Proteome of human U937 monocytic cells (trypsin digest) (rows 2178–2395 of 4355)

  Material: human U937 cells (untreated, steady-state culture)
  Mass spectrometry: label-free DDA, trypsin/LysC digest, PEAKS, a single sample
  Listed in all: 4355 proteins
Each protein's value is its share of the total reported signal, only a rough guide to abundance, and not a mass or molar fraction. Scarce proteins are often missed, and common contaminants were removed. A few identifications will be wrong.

  DNAJA1 (DnaJ homolog subfamily A member 1) [P31689]; 25 ppm
  ATP5MK (ATP synthase F(0) complex subunit k, mitochondrial) [Q96IX5]; 25 ppm
  PPCS (Phosphopantothenate--cysteine ligase) [Q9HAB8]; 25 ppm
  TMED1 (Transmembrane emp24 domain-containing protein 1) [Q13445]; 25 ppm
  RREB1 (Ras-responsive element-binding protein 1) [Q92766]; 25 ppm
  RMDN3 (Regulator of microtubule dynamics protein 3) [Q96TC7]; 25 ppm
  RABGGTA (Geranylgeranyl transferase type-2 subunit alpha) [Q92696]; 25 ppm
  PGM3 (Phosphoacetylglucosamine mutase) [O95394]; 25 ppm
  CENPB (Major centromere autoantigen B) [P07199]; 25 ppm
  CIAO2B (Cytosolic iron-sulfur assembly component 2B) [Q9Y3D0]; 25 ppm
  ZCCHC8 (Zinc finger CCHC domain-containing protein 8) [Q6NZY4]; 25 ppm
  ACSF2 (Medium-chain acyl-CoA ligase ACSF2, mitochondrial) [Q96CM8]; 25 ppm
  CTBP1 (C-terminal-binding protein 1) [Q13363]; 25 ppm
  SULT1A1 (Sulfotransferase 1A1) [P50225]; 25 ppm
  PELO (Protein pelota homolog) [Q9BRX2]; 25 ppm
  MELTF (Melanotransferrin) [P08582]; 25 ppm
  MRM3 (rRNA methyltransferase 3, mitochondrial) [Q9HC36]; 25 ppm
  UCK2 (Uridine-cytidine kinase 2) [Q9BZX2]; 25 ppm
  ACAP2 (Arf-GAP with coiled-coil, ANK repeat and PH domain-containing protein 2) [Q15057]; 25 ppm
  NDUFS6 (NADH dehydrogenase [ubiquinone] iron-sulfur protein 6, mitochondrial) [O75380]; 25 ppm
  BAZ2B (Bromodomain adjacent to zinc finger domain protein 2B) [Q9UIF8]; 25 ppm
  SFXN3 (Sideroflexin-3) [Q9BWM7]; 25 ppm
  METTL1 (tRNA (guanine-N(7)-)-methyltransferase) [Q9UBP6]; 25 ppm
  PCBP3 (Poly(rC)-binding protein 3) [P57721]; 25 ppm
  MRPL1 (Large ribosomal subunit protein uL1m) [Q9BYD6]; 25 ppm
  NDUFB6 (NADH dehydrogenase [ubiquinone] 1 beta subcomplex subunit 6) [O95139]; 25 ppm
  FCER1G (High affinity immunoglobulin epsilon receptor subunit gamma) [P30273]; 25 ppm
  COA7 (Cytochrome c oxidase assembly factor 7) [Q96BR5]; 25 ppm
  SCAF8 (SR-related and CTD-associated factor 8) [Q9UPN6]; 25 ppm
  TP53I11 (Tumor protein p53-inducible protein 11) [O14683]; 25 ppm
  FANCD2 (Fanconi anemia group D2 protein) [Q9BXW9]; 25 ppm
  CORO7 (Coronin-7) [P57737]; 25 ppm
  TTF2 (Transcription termination factor 2) [Q9UNY4]; 24 ppm
  CST3 (Cystatin-C) [P01034]; 24 ppm
  NUDT19 (Acyl-coenzyme A diphosphatase NUDT19) [A8MXV4]; 24 ppm
  NRBP1 (Nuclear receptor-binding protein) [Q9UHY1]; 24 ppm
  RBM28 (RNA-binding protein 28) [Q9NW13]; 24 ppm
  DPM1 (Dolichol-phosphate mannosyltransferase subunit 1) [O60762]; 24 ppm
  LUZP1 (Leucine zipper protein 1) [Q86V48]; 24 ppm
  PIK3CG (Phosphatidylinositol 4,5-bisphosphate 3-kinase catalytic subunit gamma isoform) [P48736]; 24 ppm
  GNAQ (Guanine nucleotide-binding protein G(q) subunit alpha) [P50148]; 24 ppm
  SLC30A1 (Proton-coupled zinc antiporter SLC30A1) [Q9Y6M5]; 24 ppm
  LACTB (Serine beta-lactamase-like protein LACTB, mitochondrial) [P83111]; 24 ppm
  TMED4 (Transmembrane emp24 domain-containing protein 4) [Q7Z7H5]; 24 ppm
  RER1 (Protein RER1) [O15258]; 24 ppm
  YTHDF1 (YTH domain-containing family protein 1) [Q9BYJ9]; 24 ppm
  PBX2 (Pre-B-cell leukemia transcription factor 2) [P40425]; 24 ppm
  ARAP1 (Arf-GAP with Rho-GAP domain, ANK repeat and PH domain-containing protein 1) [Q96P48]; 24 ppm
  NDUFA9 (NADH dehydrogenase [ubiquinone] 1 alpha subcomplex subunit 9, mitochondrial) [Q16795]; 24 ppm
  UBE2T (Ubiquitin-conjugating enzyme E2 T) [Q9NPD8]; 24 ppm
  DNAJB12 (DnaJ homolog subfamily B member 12) [Q9NXW2]; 24 ppm
  RFC4 (Replication factor C subunit 4) [P35249]; 24 ppm
  DAG1 (Dystroglycan 1) [Q14118]; 24 ppm
  MAN2A1 (Alpha-mannosidase 2) [Q16706]; 24 ppm
  NAGA (Alpha-N-acetylgalactosaminidase) [P17050]; 24 ppm
  CUL4B (Cullin-4B) [Q13620]; 24 ppm
  RBMX2 (RNA-binding motif protein, X-linked 2) [Q9Y388]; 24 ppm
  DAXX (Death domain-associated protein 6) [Q9UER7]; 24 ppm
  BRAP (BRCA1-associated protein) [Q7Z569]; 24 ppm
  NBAS (NBAS subunit of NRZ tethering complex) [A2RRP1]; 24 ppm
  FASTKD5 (FAST kinase domain-containing protein 5, mitochondrial) [Q7L8L6]; 24 ppm
  ARHGAP30 (Rho GTPase-activating protein 30) [Q7Z6I6]; 24 ppm
  COPS4 (COP9 signalosome complex subunit 4) [Q9BT78]; 24 ppm
  PHKB (Phosphorylase b kinase regulatory subunit beta) [Q93100]; 24 ppm
  RRP15 (RRP15-like protein) [Q9Y3B9]; 24 ppm
  CST7 (Cystatin-F) [O76096]; 24 ppm
  FDFT1 (Squalene synthase) [P37268]; 24 ppm
  NFKB1 (Nuclear factor NF-kappa-B p105 subunit) [P19838]; 24 ppm
  WDR48 (WD repeat-containing protein 48) [Q8TAF3]; 24 ppm
  RACGAP1 (Rac GTPase-activating protein 1) [Q9H0H5]; 23 ppm
  WDR76 (WD repeat-containing protein 76) [Q9H967]; 23 ppm
  HSBP1 (Heat shock factor-binding protein 1) [O75506]; 23 ppm
  CCDC59 (Thyroid transcription factor 1-associated protein 26) [Q9P031]; 23 ppm
  FAHD2A (Oxaloacetate tautomerase FAHD2A, mitochondrial) [Q96GK7]; 23 ppm
  FBXO7 (F-box only protein 7) [Q9Y3I1]; 23 ppm
  ADPRS (ADP-ribosylhydrolase ARH3) [Q9NX46]; 23 ppm
  TIMM9 (Mitochondrial import inner membrane translocase subunit Tim9) [Q9Y5J7]; 23 ppm
  ICAM3 (Intercellular adhesion molecule 3) [P32942]; 23 ppm
  RBX1 (E3 ubiquitin-protein ligase RBX1) [P62877]; 23 ppm
  TMOD2 (Tropomodulin-2) [Q9NZR1]; 23 ppm
  MRPL28 (Large ribosomal subunit protein bL28m) [Q13084]; 23 ppm
  USP32 (Ubiquitin carboxyl-terminal hydrolase 32) [Q8NFA0]; 23 ppm
  OXCT1 (Succinyl-CoA:3-ketoacid coenzyme A transferase 1, mitochondrial) [P55809]; 23 ppm
  PEA15 (Astrocytic phosphoprotein PEA-15) [Q15121]; 23 ppm
  HDHD5 (Haloacid dehalogenase-like hydrolase domain-containing 5) [Q9BXW7]; 23 ppm
  TGFB1 (Transforming growth factor beta-1 proprotein) [P01137]; 23 ppm
  DIMT1 (Dimethyladenosine transferase) [Q9UNQ2]; 23 ppm
  NIPSNAP1 (Protein NipSnap homolog 1) [Q9BPW8]; 23 ppm
  BAG2 (BAG family molecular chaperone regulator 2) [O95816]; 23 ppm
  UTP25 (U3 small nucleolar RNA-associated protein 25 homolog) [Q68CQ4]; 23 ppm
  FES (Tyrosine-protein kinase Fes/Fps) [P07332]; 23 ppm
  GSDMD (Gasdermin-D) [P57764]; 23 ppm
  PDRG1 (p53 and DNA damage-regulated protein 1) [Q9NUG6]; 23 ppm
  COMMD6 (COMM domain-containing protein 6) [Q7Z4G1]; 23 ppm
  USP39 (Ubiquitin carboxyl-terminal hydrolase 39) [Q53GS9]; 23 ppm
  IGF2BP2 (Insulin-like growth factor 2 mRNA-binding protein 2) [Q9Y6M1]; 23 ppm
  CEBPA (CCAAT/enhancer-binding protein alpha) [P49715]; 23 ppm
  GTF2B (Transcription initiation factor IIB) [Q00403]; 23 ppm
  MAP2K3 (Dual specificity mitogen-activated protein kinase kinase 3) [P46734]; 23 ppm
  EEF1E1 (Eukaryotic translation elongation factor 1 epsilon-1) [O43324]; 23 ppm
  RAB11FIP5 (Rab11 family-interacting protein 5) [Q9BXF6]; 23 ppm
  ANKHD1 (Ankyrin repeat and KH domain-containing protein 1) [Q8IWZ3]; 22 ppm
  NSUN5 (28S rRNA (cytosine-C(5))-methyltransferase) [Q96P11]; 22 ppm
  EXOC8 (Exocyst complex component 8) [Q8IYI6]; 22 ppm
  GK (Glycerol kinase) [P32189]; 22 ppm
  PRMT5 (Protein arginine N-methyltransferase 5) [O14744]; 22 ppm
  NAGK (N-acetyl-D-glucosamine kinase) [Q9UJ70]; 22 ppm
  PC (Pyruvate carboxylase, mitochondrial) [P11498]; 22 ppm
  TADA1 (Transcriptional adapter 1) [Q96BN2]; 22 ppm
  PHRF1 (PHD and RING finger domain-containing protein 1) [Q9P1Y6]; 22 ppm
  QKI (KH domain-containing RNA-binding protein QKI) [Q96PU8]; 22 ppm
  UBAP2 (Ubiquitin-associated protein 2) [Q5T6F2]; 22 ppm
  LARP4 (La-related protein 4) [Q71RC2]; 22 ppm
  NOC4L (Nucleolar complex protein 4 homolog) [Q9BVI4]; 22 ppm
  CCNK (Cyclin-K) [O75909]; 22 ppm
  TRAPPC3 (Trafficking protein particle complex subunit 3) [O43617]; 22 ppm
  SEL1L (Protein sel-1 homolog 1) [Q9UBV2]; 22 ppm
  RBM33 (RNA-binding protein 33) [Q96EV2]; 22 ppm
  PREB (Guanine nucleotide-exchange factor SEC12) [Q9HCU5]; 22 ppm
  NUDT2 (Bis(5'-nucleosyl)-tetraphosphatase [asymmetrical]) [P50583]; 22 ppm
  POLR1B (DNA-directed RNA polymerase I subunit RPA2) [Q9H9Y6]; 22 ppm
  PIN4 (Peptidyl-prolyl cis-trans isomerase NIMA-interacting 4) [Q9Y237]; 22 ppm
  PPP3CA (Protein phosphatase 3 catalytic subunit alpha) [Q08209]; 22 ppm
  TBC1D15 (TBC1 domain family member 15) [Q8TC07]; 22 ppm
  DPF2 (Zinc finger protein ubi-d4) [Q92785]; 22 ppm
  MRPS16 (Small ribosomal subunit protein bS16m) [Q9Y3D3]; 22 ppm
  RASGRP2 (RAS guanyl-releasing protein 2) [Q7LDG7]; 22 ppm
  NUP43 (Nucleoporin Nup43) [Q8NFH3]; 22 ppm
  ACTBL2 (Beta-actin-like protein 2) [Q562R1]; 22 ppm
  NUP62 (Nuclear pore glycoprotein p62) [P37198]; 22 ppm
  TLN2 (Talin-2) [Q9Y4G6]; 22 ppm
  THG1L (Probable tRNA(His) guanylyltransferase) [Q9NWX6]; 22 ppm
  MVK (Mevalonate kinase) [Q03426]; 22 ppm
  FAR1 (Fatty acyl-CoA reductase 1) [Q8WVX9]; 22 ppm
  IGF1R (Insulin-like growth factor 1 receptor) [P08069]; 22 ppm
  RFLNB (Refilin-B) [Q8N5W9]; 22 ppm
  URB1 (Nucleolar pre-ribosomal-associated protein 1) [O60287]; 22 ppm
  SERPINB8 (Serpin B8) [P50452]; 22 ppm
  DBT (Lipoamide acyltransferase component of branched-chain alpha-keto acid dehydrogenase complex, mitochondrial) [P11182]; 22 ppm
  GTF2E1 (General transcription factor IIE subunit 1) [P29083]; 22 ppm
  DDX55 (ATP-dependent RNA helicase DDX55) [Q8NHQ9]; 22 ppm
  PNISR (Arginine/serine-rich protein PNISR) [Q8TF01]; 22 ppm
  STX18 (Syntaxin-18) [Q9P2W9]; 22 ppm
  DHX29 (ATP-dependent RNA helicase DHX29) [Q7Z478]; 22 ppm
  CPVL (Probable serine carboxypeptidase CPVL) [Q9H3G5]; 22 ppm
  NKAP (NF-kappa-B-activating protein) [Q8N5F7]; 22 ppm
  NDUFAB1 (Acyl carrier protein, mitochondrial) [O14561]; 22 ppm
  ZNF865 (Zinc finger protein 865) [P0CJ78]; 22 ppm
  CNPY4 (Protein canopy homolog 4) [Q8N129]; 21 ppm
  RGS19 (Regulator of G-protein signaling 19) [P49795]; 21 ppm
  PTGR2 (Prostaglandin reductase 2) [Q8N8N7]; 21 ppm
  EEF2K (Eukaryotic elongation factor 2 kinase) [O00418]; 21 ppm
  GNB4 (Guanine nucleotide-binding protein subunit beta-4) [Q9HAV0]; 21 ppm
  TRIP11 (Thyroid receptor-interacting protein 11) [Q15643]; 21 ppm
  UQCRQ (Cytochrome b-c1 complex subunit 8) [O14949]; 21 ppm
  PRPF39 (Pre-mRNA-processing factor 39) [Q86UA1]; 21 ppm
  NUP37 (Nucleoporin Nup37) [Q8NFH4]; 21 ppm
  HMBS (Porphobilinogen deaminase) [P08397]; 21 ppm
  SNX17 (Sorting nexin-17) [Q15036]; 21 ppm
  TBC1D13 (TBC1 domain family member 13) [Q9NVG8]; 21 ppm
  FTSJ1 (tRNA (cytidine(32)/guanosine(34)-2'-O)-methyltransferase) [Q9UET6]; 21 ppm
  NCF4 (Neutrophil cytosol factor 4) [Q15080]; 21 ppm
  TSC22D4 (TSC22 domain family protein 4) [Q9Y3Q8]; 21 ppm
  PSTPIP1 (Proline-serine-threonine phosphatase-interacting protein 1) [O43586]; 21 ppm
  MRPS27 (Small ribosomal subunit protein mS27) [Q92552]; 21 ppm
  FCHSD2 (F-BAR and double SH3 domains protein 2) [O94868]; 21 ppm
  SAAL1 (Protein SAAL1) [Q96ER3]; 21 ppm
  PNPO (Pyridoxine-5'-phosphate oxidase) [Q9NVS9]; 21 ppm
  REPS1 (RalBP1-associated Eps domain-containing protein 1) [Q96D71]; 21 ppm
  UXT (Protein UXT) [Q9UBK9]; 21 ppm
  RCL1 (RNA 3'-terminal phosphate cyclase-like protein) [Q9Y2P8]; 21 ppm
  NUP42 (Nucleoporin NUP42) [O15504]; 21 ppm
  CHMP5 (Charged multivesicular body protein 5) [Q9NZZ3]; 21 ppm
  LUC7L (Putative RNA-binding protein Luc7-like 1) [Q9NQ29]; 21 ppm
  RNF2 (E3 ubiquitin-protein ligase RING2) [Q99496]; 21 ppm
  SZRD1 (SUZ RNA-binding domain-containing) [Q7Z422]; 21 ppm
  SPINT1 (Kunitz-type protease inhibitor 1) [O43278]; 21 ppm
  ARIH1 (E3 ubiquitin-protein ligase ARIH1) [Q9Y4X5]; 21 ppm
  EIF1AD (Probable RNA-binding protein EIF1AD) [Q8N9N8]; 21 ppm
  OVCA2 (Esterase OVCA2) [Q8WZ82]; 21 ppm
  NCBP3 (Nuclear cap-binding protein subunit 3) [Q53F19]; 21 ppm
  PPP2R5A (Serine/threonine-protein phosphatase 2A 56 kDa regulatory subunit alpha isoform) [Q15172]; 21 ppm
  NUDCD1 (NudC domain-containing protein 1) [Q96RS6]; 21 ppm
  RAP1B (Ras-related protein Rap-1b) [P61224]; 21 ppm
  ARSB (Arylsulfatase B) [P15848]; 21 ppm
  MCMBP (Mini-chromosome maintenance complex-binding protein) [Q9BTE3]; 21 ppm
  MRPL40 (Large ribosomal subunit protein mL40) [Q9NQ50]; 21 ppm
  PTPRF (Receptor-type tyrosine-protein phosphatase F) [P10586]; 21 ppm
  CAPN7 (Calpain-7) [Q9Y6W3]; 21 ppm
  SERF2 (Small EDRK-rich factor 2) [P84101]; 21 ppm
  NOL7 (U3 small nucleolar RNA-associated protein NOL7) [Q9UMY1]; 21 ppm
  RHEB (GTP-binding protein Rheb) [Q15382]; 20 ppm
  STXBP1 (Syntaxin-binding protein 1) [P61764]; 20 ppm
  AURKA (Aurora kinase A) [O14965]; 20 ppm
  SLC4A8 (Electroneutral sodium bicarbonate exchanger 1) [Q2Y0W8]; 20 ppm
  FAM136A (Protein FAM136A) [Q96C01]; 20 ppm
  MRPS22 (Small ribosomal subunit protein mS22) [P82650]; 20 ppm
  PPM1F (Protein phosphatase 1F) [P49593]; 20 ppm
  REEP5 (Receptor expression-enhancing protein 5) [Q00765]; 20 ppm
  MAP1A (Microtubule-associated protein 1A) [P78559]; 20 ppm
  MRPL20 (Large ribosomal subunit protein bL20m) [Q9BYC9]; 20 ppm
  ATP6AP1 (V-type proton ATPase subunit S1) [Q15904]; 20 ppm
  TRMT61B (tRNA (adenine(58)-N(1))-methyltransferase, mitochondrial) [Q9BVS5]; 20 ppm
  SPC25 (Kinetochore protein Spc25) [Q9HBM1]; 20 ppm
  VPS8 (Vacuolar protein sorting-associated protein 8 homolog) [Q8N3P4]; 20 ppm
  PRPF31 (U4/U6 small nuclear ribonucleoprotein Prp31) [Q8WWY3]; 20 ppm
  POLDIP2 (Polymerase delta-interacting protein 2) [Q9Y2S7]; 20 ppm
  ZEB2 (Zinc finger E-box-binding homeobox 2) [O60315]; 20 ppm
  ZNHIT3 (Zinc finger HIT domain-containing protein 3) [Q15649]; 20 ppm
  RBMS1 (RNA-binding motif, single-stranded-interacting protein 1) [P29558]; 20 ppm
  TTBK1 (Tau-tubulin kinase 1) [Q5TCY1]; 20 ppm
  SDAD1 (Protein SDA1 homolog) [Q9NVU7]; 20 ppm
  TSEN34 (tRNA-splicing endonuclease subunit Sen34) [Q9BSV6]; 20 ppm
  NXT2 (NTF2-related export protein 2) [Q9NPJ8]; 20 ppm
  ANAPC1 (Anaphase-promoting complex subunit 1) [Q9H1A4]; 20 ppm
  CRYZL1 (Quinone oxidoreductase-like protein 1) [O95825]; 19 ppm
  CBX2 (Chromobox protein homolog 2) [Q14781]; 19 ppm
  PRPF38A (Pre-mRNA-splicing factor 38A) [Q8NAV1]; 19 ppm